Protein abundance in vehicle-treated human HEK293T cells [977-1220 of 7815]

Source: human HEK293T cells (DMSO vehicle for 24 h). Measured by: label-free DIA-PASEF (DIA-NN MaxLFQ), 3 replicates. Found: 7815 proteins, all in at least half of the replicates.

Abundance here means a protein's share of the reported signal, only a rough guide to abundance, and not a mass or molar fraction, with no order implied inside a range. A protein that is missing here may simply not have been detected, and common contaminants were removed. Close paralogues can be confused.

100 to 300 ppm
- AAAS Aladin [Q9NRG9]
- ABHD10 Palmitoyl-protein thioesterase ABHD10, mitochondrial [Q9NUJ1]
- ABHD14B Putative protein-lysine deacylase ABHD14B [Q96IU4]
- ACIN1 Apoptotic chromatin condensation inducer in the nucleus [Q9UKV3]
- ACTR1A Alpha-centractin [P61163]
- ADK Adenosine kinase [P55263]
- ADSL Adenylosuccinate lyase [P30566]
- AFG3L2 Mitochondrial inner membrane m-AAA protease component AFG3L2 [Q9Y4W6]
- AP1B1 AP-1 complex subunit beta-1 [Q10567]
- APMAP Adipocyte plasma membrane-associated protein [Q9HDC9]
- ARF6 ADP-ribosylation factor 6 [P62330]
- ARL2 ADP-ribosylation factor-like protein 2 [P36404]
- ATG3 Ubiquitin-like-conjugating enzyme ATG3 [Q9NT62]
- ATP5F1D ATP synthase F(1) complex subunit delta, mitochondrial [P30049]
- BMS1 Ribosome biogenesis protein BMS1 homolog [Q14692]
- BRD4 Bromodomain-containing protein 4 [O60885]
- BZW2 eIF5-mimic protein 1 [Q9Y6E2]
- CALU Calumenin [O43852]
- CAMK2D Calcium/calmodulin-dependent protein kinase type II subunit delta [Q13557]
- CCAR2 Cell cycle and apoptosis regulator protein 2 [Q8N163]
- CD2AP CD2-associated protein [Q9Y5K6]
- CD63 CD63 antigen [P08962]
- CDC37 Hsp90 co-chaperone Cdc37 [Q16543]
- CDK5 Cyclin-dependent kinase 5 [Q00535]
- CLUH Clustered mitochondria protein homolog [O75153]
- CNN3 Calponin-3 [Q15417]
- CNOT1 CCR4-NOT transcription complex subunit 1 [A5YKK6]
- COLGALT1 Procollagen galactosyltransferase 1 [Q8NBJ5]
- COPS2 COP9 signalosome complex subunit 2 [P61201]
- COPS4 COP9 signalosome complex subunit 4 [Q9BT78]
- CORO1B Coronin-1B [Q9BR76]
- CPSF2 Cleavage and polyadenylation specificity factor subunit 2 [Q9P2I0]
- CPSF3 Cleavage and polyadenylation specificity factor subunit 3 [Q9UKF6]
- CRNKL1 Crooked neck-like protein 1 [Q9BZJ0]
- CRYZ Quinone oxidoreductase [Q08257]
- CSNK1A1 Casein kinase I isoform alpha [P48729]
- CSNK2A1 Casein kinase II subunit alpha [P68400]
- CTBP2 C-terminal-binding protein 2 [P56545]
- CYC1 Cytochrome c1, heme protein, mitochondrial [P08574]
- CYP51A1 Lanosterol 14-alpha demethylase [Q16850]
- DAD1 Dolichyl-diphosphooligosaccharide--protein glycosyltransferase subunit DAD1 [P61803]
- DBN1 Drebrin [Q16643]
- DCTN1 Dynactin subunit 1 [Q14203]
- DDX19A ATP-dependent RNA helicase DDX19A [Q9NUU7]
- DDX20 Probable ATP-dependent RNA helicase DDX20 [Q9UHI6]
- DDX52 Probable ATP-dependent RNA helicase DDX52 [Q9Y2R4]
- DIAPH1 Protein diaphanous homolog 1 [O60610]
- DKC1 H/ACA ribonucleoprotein complex subunit DKC1 [O60832]
- DNM1L Dynamin-1-like protein [O00429]
- DNM2 Dynamin-2 [P50570]
- DNMT1 DNA (cytosine-5)-methyltransferase 1 [P26358]
- DRG2 Developmentally-regulated GTP-binding protein 2 [P55039]
- EIF2AK2 Interferon-induced, double-stranded RNA-activated protein kinase [P19525]
- EIF2S2 Eukaryotic translation initiation factor 2 subunit 2 [P20042]
- ENOPH1 Enolase-phosphatase E1 [Q9UHY7]
- EPB41 Protein 4.1 [P11171]
- ERGIC1 Endoplasmic reticulum-Golgi intermediate compartment protein 1 [Q969X5]
- ERO1A ERO1-like protein alpha [Q96HE7]
- ESYT1 Extended synaptotagmin-1 [Q9BSJ8]
- EXOSC5 Exosome complex component RRP46 [Q9NQT4]
- EXOSC9 Exosome complex component RRP45 [Q06265]
- FAH Fumarylacetoacetase [P16930]
- FANCI Fanconi anemia group I protein [Q9NVI1]
- FH Fumarate hydratase, mitochondrial [P07954]
- FIP1L1 Pre-mRNA 3'-end-processing factor FIP1 [Q6UN15]
- FKBP2 Peptidyl-prolyl cis-trans isomerase FKBP2 [P26885]
- FKBP3 Peptidyl-prolyl cis-trans isomerase FKBP3 [Q00688]
- FLII Protein flightless-1 homolog [Q13045]
- FLOT1 Flotillin-1 [O75955]
- FXR1 RNA-binding protein FXR1 [P51114]
- GALK1 Galactokinase [P51570]
- GATA6 Transcription factor GATA-6 [Q92908]
- GCN1 Stalled ribosome sensor GCN1 [Q92616]
- GDI1 Rab GDP dissociation inhibitor alpha [P31150]
- GET3 ATPase GET3 [O43681]
- GFM1 Elongation factor G, mitochondrial [Q96RP9]
- GINS2 DNA replication complex GINS protein PSF2 [Q9Y248]
- GNAI2 Guanine nucleotide-binding protein G(i) subunit alpha-2 [P04899]
- GNB1 Guanine nucleotide-binding protein G(I)/G(S)/G(T) subunit beta-1 [P62873]
- GNPNAT1 Glucosamine 6-phosphate N-acetyltransferase [Q96EK6]
- GOT1 Aspartate aminotransferase, cytoplasmic [P17174]
- GPD2 Glycerol-3-phosphate dehydrogenase, mitochondrial [P43304]
- GRSF1 G-rich sequence factor 1 [Q12849]
- GSPT2 Eukaryotic peptide chain release factor GTP-binding subunit ERF3B [Q8IYD1]
- GSS Glutathione synthetase [P48637]
- GSTK1 Glutathione S-transferase kappa 1 [Q9Y2Q3]
- GSTM3 Glutathione S-transferase Mu 3 [P21266]
- HACL1 2-hydroxyacyl-CoA lyase 1 [Q9UJ83]
- HARS1 Histidine--tRNA ligase, cytoplasmic [P12081]
- HAX1 HCLS1-associated protein X-1 [O00165]
- HDHD5 Haloacid dehalogenase-like hydrolase domain-containing 5 [Q9BXW7]
- HEXA Beta-hexosaminidase subunit alpha [P06865]
- HK1 Hexokinase-1 [P19367]
- HSP90AB4P Putative heat shock protein HSP 90-beta 4 [Q58FF6]
- HSPBP1 Hsp70-binding protein 1 [Q9NZL4]
- IDH1 Isocitrate dehydrogenase [NADP] cytoplasmic [O75874]
- ILKAP Integrin-linked kinase-associated serine/threonine phosphatase 2C [Q9H0C8]
- IMPDH1 Inosine-5'-monophosphate dehydrogenase 1 [P20839]
- ISOC1 Isochorismatase domain-containing protein 1 [Q96CN7]
- KDM1A Lysine-specific histone demethylase 1A [O60341]
- KIF2A Kinesin-like protein KIF2A [O00139]
- KIF5B Kinesin-1 heavy chain [P33176]
- KLHL22 Kelch-like protein 22 [Q53GT1]
- KPNA1 Importin subunit alpha-5 [P52294]
- KRAS GTPase KRas [P01116]
- KRR1 KRR1 small subunit processome component homolog [Q13601]
- LACTB2 Endoribonuclease LACTB2 [Q53H82]
- LAMTOR2 Ragulator complex protein LAMTOR2 [Q9Y2Q5]
- LIG3 DNA ligase 3 [P49916]
- LMAN1 Protein ERGIC-53 [P49257]
- LRRC40 Leucine-rich repeat-containing protein 40 [Q9H9A6]
- LUC7L Putative RNA-binding protein Luc7-like 1 [Q9NQ29]
- LYAR Cell growth-regulating nucleolar protein [Q9NX58]
- LYPLA1 Acyl-protein thioesterase 1 [O75608]
- LZIC Protein LZIC [Q8WZA0]
- MAD2L1 Mitotic spindle assembly checkpoint protein MAD2A [Q13257]
- MAPK14 Mitogen-activated protein kinase 14 [Q16539]
- MAZ Myc-associated zinc finger protein [P56270]
- ME2 NAD-dependent malic enzyme, mitochondrial [P23368]
- MINPP1 Multiple inositol polyphosphate phosphatase 1 [Q9UNW1]
- MKI67 Proliferation marker protein Ki-67 [P46013]
- MOGS Mannosyl-oligosaccharide glucosidase [Q13724]
- MPC2 Mitochondrial pyruvate carrier 2 [O95563]
- MRE11 Double-strand break repair protein MRE11 [P49959]
- MRPL11 Large ribosomal subunit protein uL11m [Q9Y3B7]
- MRPL3 Large ribosomal subunit protein uL3m [P09001]
- MRPL39 Large ribosomal subunit protein mL39 [Q9NYK5]
- MRPS2 Small ribosomal subunit protein uS2m [Q9Y399]
- NAE1 NEDD8-activating enzyme E1 regulatory subunit [Q13564]
- NAMPT Nicotinamide phosphoribosyltransferase [P43490]
- NCAPG Condensin complex subunit 3 [Q9BPX3]
- NCAPH Condensin complex subunit 2 [Q15003]
- NCBP1 Nuclear cap-binding protein subunit 1 [Q09161]
- NDUFB8 NADH dehydrogenase [ubiquinone] 1 beta subcomplex subunit 8, mitochondrial [O95169]
- NDUFV1 NADH dehydrogenase [ubiquinone] flavoprotein 1, mitochondrial [P49821]
- NIP7 60S ribosome subunit biogenesis protein NIP7 homolog [Q9Y221]
- NIPSNAP1 Protein NipSnap homolog 1 [Q9BPW8]
- NLN Neurolysin, mitochondrial [Q9BYT8]
- NNT NAD(P) transhydrogenase, mitochondrial [Q13423]
- NOB1 RNA-binding protein NOB1 [Q9ULX3]
- NOL10 Nucleolar protein 10 [Q9BSC4]
- NSA2 Ribosome biogenesis protein NSA2 homolog [O95478]
- NSFL1C NSFL1 cofactor p47 [Q9UNZ2]
- NT5DC1 5'-nucleotidase domain-containing protein 1 [Q5TFE4]
- NT5DC2 5'-nucleotidase domain-containing protein 2 [Q9H857]
- NUP210 Nuclear pore membrane glycoprotein 210 [Q8TEM1]
- NUP37 Nucleoporin Nup37 [Q8NFH4]
- NUP43 Nucleoporin Nup43 [Q8NFH3]
- NUP54 Nucleoporin p54 [Q7Z3B4]
- NUP98 Nuclear pore complex protein Nup98-Nup96 [P52948]
- NXF1 Nuclear RNA export factor 1 [Q9UBU9]
- PACSIN2 Protein kinase C and casein kinase substrate in neurons protein 2 [Q9UNF0]
- PALS2 Protein PALS2 [Q9NZW5]
- PDCD4 Programmed cell death protein 4 [Q53EL6]
- PDCD6 Programmed cell death protein 6 [O75340]
- PDE12 2',5'-phosphodiesterase 12 [Q6L8Q7]
- PEX14 Peroxisomal membrane protein PEX14 [O75381]
- PFKL ATP-dependent 6-phosphofructokinase, liver type [P17858]
- PGAM5 Serine/threonine-protein phosphatase PGAM5, mitochondrial [Q96HS1]
- PGP Glycerol-3-phosphate phosphatase [A6NDG6]
- PHF6 PHD finger protein 6 [Q8IWS0]
- PIK3C2A Phosphatidylinositol 4-phosphate 3-kinase C2 domain-containing subunit alpha [O00443]
- PLIN3 Perilipin-3 [O60664]
- PMPCA Mitochondrial-processing peptidase subunit alpha [Q10713]
- PNO1 RNA-binding protein PNO1 [Q9NRX1]
- PNPT1 Polyribonucleotide nucleotidyltransferase 1, mitochondrial [Q8TCS8]
- POFUT1 GDP-fucose protein O-fucosyltransferase 1 [Q9H488]
- POLD1 DNA polymerase delta catalytic subunit [P28340]
- POR NADPH--cytochrome P450 reductase [P16435]
- PPME1 Protein phosphatase methylesterase 1 [Q9Y570]
- PPP5C Serine/threonine-protein phosphatase 5 [P53041]
- PRP4K Serine/threonine-protein kinase PRP4 homolog [Q13523]
- PRPF4 U4/U6 small nuclear ribonucleoprotein Prp4 [O43172]
- PSMB1 Proteasome subunit beta type-1 [P20618]
- PSMB3 Proteasome subunit beta type-3 [P49720]
- PTCD3 Small ribosomal subunit protein mS39 [Q96EY7]
- PTPN1 Tyrosine-protein phosphatase non-receptor type 1 [P18031]
- PWP2 Periodic tryptophan protein 2 homolog [Q15269]
- PYGB Glycogen phosphorylase, brain form [P11216]
- QKI KH domain-containing RNA-binding protein QKI [Q96PU8]
- QTRT1 Queuine tRNA-ribosyltransferase catalytic subunit 1 [Q9BXR0]
- RAB21 Ras-related protein Rab-21 [Q9UL25]
- RAB39A Ras-related protein Rab-39A [Q14964]
- RAC3 Ras-related C3 botulinum toxin substrate 3 [P60763]
- RALA Ras-related protein Ral-A [P11233]
- RANBP1 Ran-specific GTPase-activating protein [P43487]
- RANBP2 E3 SUMO-protein ligase RanBP2 [P49792]
- RARS2 Probable arginine--tRNA ligase, mitochondrial [Q5T160]
- RBM12 RNA-binding protein 12 [Q9NTZ6]
- RBM42 RNA-binding protein 42 [Q9BTD8]
- RPL26 Large ribosomal subunit protein uL24 [P61254]
- RPS10 Small ribosomal subunit protein eS10 [P46783]
- RPS12 Small ribosomal subunit protein eS12 [P25398]
- RPS13 Small ribosomal subunit protein uS15 [P62277]
- RPS25 Small ribosomal subunit protein eS25 [P62851]
- RRM2 Ribonucleoside-diphosphate reductase subunit M2 [P31350]
- RRP1 Ribosomal RNA processing protein 1 homolog A [P56182]
- RRP12 RRP12-like protein [Q5JTH9]
- RRP1B Ribosomal RNA processing protein 1 homolog B [Q14684]
- SAP18 Histone deacetylase complex subunit SAP18 [O00422]
- SBDS Ribosome maturation protein SBDS [Q9Y3A5]
- SCFD1 Sec1 family domain-containing protein 1 [Q8WVM8]
- SCO1 Protein SCO1 homolog, mitochondrial [O75880]
- SCP2 Sterol carrier protein 2 [P22307]
- SEC13 Protein SEC13 homolog [P55735]
- SEPTIN11 Septin-11 [Q9NVA2]
- SH3GL1 Endophilin-A2 [Q99961]
- SMC4 Structural maintenance of chromosomes protein 4 [Q9NTJ3]
- SMCHD1 Structural maintenance of chromosomes flexible hinge domain-containing protein 1 [A6NHR9]
- SMS Spermine synthase [P52788]
- SNAP23 Synaptosomal-associated protein 23 [O00161]
- SNRPC U1 small nuclear ribonucleoprotein C [P09234]
- SNRPD1 Small nuclear ribonucleoprotein Sm D1 [P62314]
- SORD Sorbitol dehydrogenase [Q00796]
- SPTLC1 Serine palmitoyltransferase 1 [O15269]
- SRRM1 Serine/arginine repetitive matrix protein 1 [Q8IYB3]
- SRRT Serrate RNA effector molecule homolog [Q9BXP5]
- SUMF2 Inactive C-alpha-formylglycine-generating enzyme 2 [Q8NBJ7]
- SUPT5H Transcription elongation factor SPT5 [O00267]
- SYMPK Symplekin [Q92797]
- TBRG4 FAST kinase domain-containing protein 4 [Q969Z0]
- TIMMDC1 Complex I assembly factor TIMMDC1, mitochondrial [Q9NPL8]
- TMEM109 Voltage-gated monoatomic cation channel TMEM109 [Q9BVC6]
- TMEM167A Protein kish-A [Q8TBQ9]
- TMEM263 Transmembrane protein 263 [Q8WUH6]
- TPP2 Tripeptidyl-peptidase 2 [P29144]
- TSR1 Pre-rRNA-processing protein TSR1 homolog [Q2NL82]
- TUBB6 Tubulin beta-6 chain [Q9BUF5]
- UCHL3 Ubiquitin carboxyl-terminal hydrolase isozyme L3 [P15374]
- UQCRFS1 Cytochrome b-c1 complex subunit Rieske, mitochondrial [P47985]
- USO1 General vesicular transport factor p115 [O60763]
- USP1 Ubiquitin carboxyl-terminal hydrolase 1 [O94782]
- USP10 Ubiquitin carboxyl-terminal hydrolase 10 [Q14694]
- UTP20 Small subunit processome component 20 homolog [O75691]
- VPS26A Vacuolar protein sorting-associated protein 26A [O75436]
- WDR1 WD repeat-containing protein 1 [O75083]
- WDR36 WD repeat-containing protein 36 [Q8NI36]
- XPNPEP1 Xaa-Pro aminopeptidase 1 [Q9NQW7]
- XPOT Exportin-T [O43592]
- ZC3HAV1 Zinc finger CCCH-type antiviral protein 1 [Q7Z2W4]
- ZFR Zinc finger RNA-binding protein [Q96KR1]
- ZMPSTE24 CAAX prenyl protease 1 homolog [O75844]
- ZNF207 BUB3-interacting and GLEBS motif-containing protein ZNF207 [O43670]
- ZRANB2 Zinc finger Ran-binding domain-containing protein 2 [O95218]